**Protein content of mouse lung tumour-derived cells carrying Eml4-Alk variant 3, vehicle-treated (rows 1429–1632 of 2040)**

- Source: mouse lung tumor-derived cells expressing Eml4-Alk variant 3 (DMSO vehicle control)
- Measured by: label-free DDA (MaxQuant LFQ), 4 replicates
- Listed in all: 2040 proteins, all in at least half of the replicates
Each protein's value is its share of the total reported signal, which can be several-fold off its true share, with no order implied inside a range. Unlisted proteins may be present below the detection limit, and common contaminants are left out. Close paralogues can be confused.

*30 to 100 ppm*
Gene	Accession	Protein name
Acsl5	Q8JZR0	Long-chain-fatty-acid--CoA ligase 5
Adpgk	Q8VDL4	ADP-dependent glucokinase
Adrm1	Q9JKV1	Proteasomal ubiquitin receptor ADRM1
Ap3b1	Q9Z1T1	AP-3 complex subunit beta-1
Asl	Q91YI0	Argininosuccinate lyase
Atad3a	Q925I1	ATPase family AAA domain-containing protein 3A
Blmh	Q8R016	Bleomycin hydrolase
Ccdc86	Q9JJ89	Coiled-coil domain-containing protein 86
Cip2a	Q8BWY9	Protein CIP2A
Csnk2a2	O54833	Casein kinase II subunit alpha'
Cul2	Q9D4H8	Cullin-2
Dctn4	Q8CBY8	Dynactin subunit 4
Eif2b5	Q8CHW4	Translation initiation factor eIF2B subunit epsilon
Emc2	Q9CRD2	ER membrane protein complex subunit 2
Exosc10	P56960	Exosome complex component 10
Fkbp8	O35465	Peptidyl-prolyl cis-trans isomerase FKBP8
Flot1	O08917	Flotillin-1
Git1	Q68FF6	ARF GTPase-activating protein GIT1
Glg1	Q61543	Golgi apparatus protein 1
Gpatch4	Q3TFK5	G patch domain-containing protein 4
Lnpk	Q7TQ95	Endoplasmic reticulum junction formation protein lunapark
Lsm8	Q6ZWM4	U6 snRNA-associated Sm-like protein LSm8
Lxn	P70202	Latexin
Map1s	Q8C052	Microtubule-associated protein 1S
Mat2b	Q99LB6	Methionine adenosyltransferase 2 subunit beta
Mcmbp	Q8R3C0	Mini-chromosome maintenance complex-binding protein
Mov10	P23249	Putative helicase MOV-10
Mrps22	Q9CXW2	Small ribosomal subunit protein mS22
Mrps31	Q61733	Small ribosomal subunit protein mS31
Nckap1	P28660	Nck-associated protein 1
Ndufs3	Q9DCT2	NADH dehydrogenase [ubiquinone] iron-sulfur protein 3, mitochondrial
Nploc4	P60670	Nuclear protein localization protein 4 homolog
Nsdhl	Q9R1J0	Sterol-4-alpha-carboxylate 3-dehydrogenase, decarboxylating
Nudt21	Q9CQF3	Cleavage and polyadenylation specificity factor subunit 5
Nup88	Q8CEC0	Nuclear pore complex protein Nup88
Polr2h	Q923G2	DNA-directed RNA polymerases I, II, and III subunit RPABC3
Ppp1r18	Q8BQ30	Phostensin
Preb	Q9WUQ2	Guanine nucleotide-exchange factor SEC12
Prkar2a	P12367	cAMP-dependent protein kinase type II-alpha regulatory subunit
Prkar2b	P31324	cAMP-dependent protein kinase type II-beta regulatory subunit
Prrc2b	Q7TPM1	Protein PRRC2B
Psmb3	Q9R1P1	Proteasome subunit beta type-3
Ptcd3	Q14C51	Small ribosomal subunit protein mS39
Ptpa	P58389	Serine/threonine-protein phosphatase 2A activator
Rbm12	Q8R4X3	RNA-binding protein 12
Rbm17	Q8JZX4	Splicing factor 45
Rbm28	Q8CGC6	RNA-binding protein 28
Rbp1	Q00915	Retinol-binding protein 1
Rela	Q04207	Transcription factor p65
RO60	O08848	RNA-binding protein Ro60
Rras	P10833	Ras-related protein R-Ras
Rras2	P62071	Ras-related protein R-Ras2
Rsrc2	A2RTL5	Arginine/serine-rich coiled-coil protein 2
RtcA	Q9D7H3	RNA 3'-terminal phosphate cyclase
Scaf11	E9PZM7	SR-related CTD-associated factor 11
Scd3/Scd1/Scd2	Q99PL7	Acyl-CoA desaturase 3
Sdcbp	O08992	Syntenin-1
Sec63	Q8VHE0	Translocation protein SEC63 homolog
Serpinb6b	O08804	NK13
Skp1	Q9WTX5	S-phase kinase-associated protein 1
Snrpb/Snrpn	P27048	Small nuclear ribonucleoprotein-associated protein B
Srsf4	Q8VE97	Serine/arginine-rich splicing factor 4
Srsf9	Q9D0B0	Serine/arginine-rich splicing factor 9
Stard10	Q9JMD3	START domain-containing protein 10
Stau1	A2A5S3	Double-stranded RNA-binding protein Staufen homolog 1
Stk3	Q9JI10	Serine/threonine-protein kinase 3
Stx7	O70439	Syntaxin-7
Taf9	Q8VI33	Transcription initiation factor TFIID subunit 9
Tax1bp3	Q9DBG9	Tax1-binding protein 3
Tm9sf4	Q8BH24	Transmembrane 9 superfamily member 4
Tp53bp1	P70399	TP53-binding protein 1
Tssc4	Q9JHE7	U5 small nuclear ribonucleoprotein TSSC4
Ube3a	O08759	Ubiquitin-protein ligase E3A
Usp47	Q8BY87	Ubiquitin carboxyl-terminal hydrolase 47
Yars2	Q8BYL4	Tyrosine--tRNA ligase, mitochondrial
Ythdf1	P59326	YTH domain-containing family protein 1
Ythdf2	Q91YT7	YTH domain-containing family protein 2

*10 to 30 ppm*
Gene	Protein id	Protein
Akr1b7	P21300	Aldo-keto reductase family 1 member B7
Akr7a2	Q8CG76	Aflatoxin B1 aldehyde reductase member 2
Arf6	P62331	ADP-ribosylation factor 6
Arih1	Q9Z1K5	E3 ubiquitin-protein ligase ARIH1
Atp13a1	Q9EPE9	Endoplasmic reticulum transmembrane helix translocase
Atp1b1	P14094	Sodium/potassium-transporting ATPase subunit beta-1
Atp5mf	P56135	ATP synthase F(0) complex subunit f, mitochondrial
Atp6v0a1	Q9Z1G4	V-type proton ATPase 116 kDa subunit a 1
Atp6v1h	Q8BVE3	V-type proton ATPase subunit H
Bcat2	O35855	Branched-chain-amino-acid aminotransferase, mitochondrial
Bms1	Q6PGF5	BMS1 homolog, ribosome assembly protein (Yeast)
Ca2	P00920	Carbonic anhydrase 2
Carnmt1	Q80UY1	Carnosine N-methyltransferase
Ccdc12	Q8R344	Coiled-coil domain-containing protein 12
Ccnd1	P25322	G1/S-specific cyclin-D1
Cdk4	P30285	Cyclin-dependent kinase 4
Cdk5	P49615	Cyclin-dependent kinase 5
Cdk9	Q99J95	Cyclin-dependent kinase 9
Cenpv	Q9CXS4	Centromere protein V
Chmp2a	Q9DB34	Charged multivesicular body protein 2a
Cops7a	Q9CZ04	COP9 signalosome complex subunit 7a
Cpsf6	Q6NVF9	Cleavage and polyadenylation specificity factor subunit 6
Cpsf7	Q8BTV2	Cleavage and polyadenylation specificity factor subunit 7
Cstb	Q62426	Cystatin-B
Ctsb	P10605	Cathepsin B
Cwc15	Q9JHS9	Spliceosome-associated protein CWC15 homolog
Dctn2	Q99KJ8	Dynactin subunit 2
Ddx24	Q9ESV0	ATP-dependent RNA helicase DDX24
Ddx41	Q91VN6	Probable ATP-dependent RNA helicase DDX41
Decr1	Q9CQ62	2,4-dienoyl-CoA reductase [(3E)-enoyl-CoA-producing], mitochondrial
Dnajc13	G3X922	DnaJ heat shock protein family (Hsp40) member C13
Dnttip2	Q8R2M2	Deoxynucleotidyltransferase terminal-interacting protein 2
Echs1	Q8BH95	Enoyl-CoA hydratase, mitochondrial
Eif2b3	B1AUN3	Translation initiation factor eIF2B subunit gamma
Eif2b4	Q61749	Translation initiation factor eIF2B subunit delta
Exosc4	Q921I9	Exosome complex component RRP41
Fam3c	Q91VU0	Protein FAM3C
Fhod1	Q6P9Q4	FH1/FH2 domain-containing protein 1
Gda	Q9R111	Guanine deaminase
Gemin5	Q8BX17	Gem-associated protein 5
Golm1	Q91XA2	Golgi membrane protein 1
Gusb	P12265	Beta-glucuronidase
Hdac1	O09106	Histone deacetylase 1
Heatr3	Q8BQM4	HEAT repeat-containing protein 3
Hexim1	Q8R409	Protein HEXIM1
Igf2r	Q07113	Cation-independent mannose-6-phosphate receptor
Kif11	Q6P9P6	Kinesin-like protein KIF11
Lamp1	P11438	Lysosome-associated membrane glycoprotein 1
Lamp2	P17047	Lysosome-associated membrane glycoprotein 2
Ldlr	P35951	Low-density lipoprotein receptor
Llph	Q9D945	Protein LLP homolog
Map2k4	P47809	Dual specificity mitogen-activated protein kinase kinase 4
Mapk14	P47811	Mitogen-activated protein kinase 14
Mettl16	Q9CQG2	RNA N(6)-adenosine-methyltransferase METTL16
Mpst	Q99J99	3-mercaptopyruvate sulfurtransferase
Mre11	Q61216	Double-strand break repair protein MRE11
Mrps2	Q924T2	Small ribosomal subunit protein uS2m
Mrps30	Q9D0G0	Large ribosomal subunit protein mL65
Mta1	Q8K4B0	Metastasis-associated protein MTA1
Noc4l	Q8BHY2	Nucleolar complex protein 4 homolog
Nol10	Q5RJG1	Nucleolar protein 10
Nop53	Q8BK35	Ribosome biogenesis protein NOP53
Nt5c3b	Q3UFY7	7-methylguanosine phosphate-specific 5'-nucleotidase
Nup160	Q9Z0W3	Nuclear pore complex protein Nup160
Padi2	Q08642	Protein-arginine deiminase type-2
Pafah1b3	Q61205	Platelet-activating factor acetylhydrolase IB subunit alpha1
Parvb	Q9ES46	Beta-parvin
Pgls	Q9CQ60	6-phosphogluconolactonase
Phactr4	Q501J7	Phosphatase and actin regulator 4
Plxnb2	B2RXS4	Plexin-B2
Pola1	P33609	DNA polymerase alpha catalytic subunit
Ppm1b	Q99NF7	Protein phosphatase 1B
Ppp1r7	Q3UM45	Protein phosphatase 1 regulatory subunit 7
Ppp1r8	Q8R3G1	Nuclear inhibitor of protein phosphatase 1
Ppp4r2	Q0VGB7	Serine/threonine-protein phosphatase 4 regulatory subunit 2
Ppp6c	Q9CQR6	Serine/threonine-protein phosphatase 6 catalytic subunit
Ppp6r1	Q7TSI3	Serine/threonine-protein phosphatase 6 regulatory subunit 1
Prpf31	Q8CCF0	U4/U6 small nuclear ribonucleoprotein Prp31
Prrc2a	Q7TSC1	Protein PRRC2A
Ptpn11	P35235	Tyrosine-protein phosphatase non-receptor type 11
Pum1	Q80U78	Pumilio homolog 1
Pwp2	Q8BU03	Periodic tryptophan protein 2 homolog
Rab31	Q921E2	Ras-related protein Rab-31
Rbm19	Q8R3C6	Probable RNA-binding protein 19
Rbm22	Q8BHS3	Pre-mRNA-splicing factor RBM22
Rif1	Q6PR54	Telomere-associated protein RIF1
Rnf2	Q9CQJ4	E3 ubiquitin-protein ligase RING2
S100a4	P07091	Protein S100-A4
Sdhb	Q9CQA3	Succinate dehydrogenase [ubiquinone] iron-sulfur subunit, mitochondrial
Sec24d	Q6NXL1	SEC24 homolog D, COPII coat complex component
Sf3b4	Q8QZY9	Splicing factor 3B subunit 4
Sh3bgrl3	Q91VW3	SH3 domain-binding glutamic acid-rich-like protein 3
Sh3glb2	Q8R3V5	Endophilin-B2
Slc7a1	Q09143	High affinity cationic amino acid transporter 1
Slfn9	B1ARD6	Schlafen family member 9
Spats2	Q8K1N4	Spermatogenesis-associated serine-rich protein 2
Specc1	Q5SXY1	Cytospin-B
Srp54	P14576	Signal recognition particle subunit SRP54
Srpra	Q9DBG7	Signal recognition particle receptor subunit alpha
Stt3b	Q3TDQ1	Dolichyl-diphosphooligosaccharide--protein glycosyltransferase subunit STT3B
Sumo1	P63166	Small ubiquitin-related modifier 1
Suox	Q8R086	Sulfite oxidase, mitochondrial
Surf6	P70279	Surfeit locus protein 6
Suz12	Q80U70	Polycomb protein Suz12
Tbl3	Q8C4J7	Transducin beta-like protein 3
Tgm2	P21981	Protein-glutamine gamma-glutamyltransferase 2
Thoc2	B1AZI6	THO complex subunit 2
Tmem43	Q9DBS1	Transmembrane protein 43
Tns3	Q5SSZ5	Tensin-3
Trim25	Q61510	E3 ubiquitin/ISG15 ligase TRIM25
Trip13	Q3UA06	Pachytene checkpoint protein 2 homolog
Trmt1	Q3TX08	tRNA (guanine(26)-N(2))-dimethyltransferase
Trmt112	Q9DCG9	Multifunctional methyltransferase subunit TRM112-like protein
Txlna	Q6PAM1	Alpha-taxilin
Ugp2	Q91ZJ5	UTP--glucose-1-phosphate uridylyltransferase
Unc45a	Q99KD5	Protein unc-45 homolog A
Usp19	Q3UJD6	Ubiquitin carboxyl-terminal hydrolase 19
Vps52	Q8C754	Vacuolar protein sorting-associated protein 52 homolog
Wdr46	Q9Z0H1	WD repeat-containing protein 46
Wdr75	Q3U821	WD repeat-containing protein 75
Wdr82	Q8BFQ4	WD repeat-containing protein 82
Wfs1	P56695	Wolframin
Xrcc1	Q60596	DNA repair protein XRCC1
Xrcc5	P27641	X-ray repair cross-complementing protein 5
Yme1l1	O88967	ATP-dependent zinc metalloprotease YME1L1
Zfp36l2	P23949	mRNA decay activator protein ZFP36L2
Znf622	Q91VY9	Cytoplasmic 60S subunit biogenesis factor ZNF622